## Bacillus subtilis mfd, Transcription-repair-coupling factor [P37474]

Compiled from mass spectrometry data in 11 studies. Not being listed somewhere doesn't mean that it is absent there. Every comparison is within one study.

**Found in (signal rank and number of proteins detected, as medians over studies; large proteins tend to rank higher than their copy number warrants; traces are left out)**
  spores: rank 320 of 1500 (2 studies, 130 to 500)
  pellicle biofilm: rank 420 of 2500 (1 study)
  cultured cells: rank 510 of 1700 (7 studies, 390 to 1100)
  spores and germinating cells: rank 870 of 1500 (1 study)

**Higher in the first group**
  transition phase vs late exponential phase, ymcA deletion [Bacillus subtilis 168 cells grown in LB]: 1.6× (n=4)
  transition phase vs late exponential phase, (p)ppGpp0 mutant [Bacillus subtilis 168 cells grown in LB]: 2.2× (n=4)
  transition phase vs late exponential phase, (p)ppGpp0 ymcA double mutant [Bacillus subtilis 168 cells grown in LB]: 2.3× (n=4)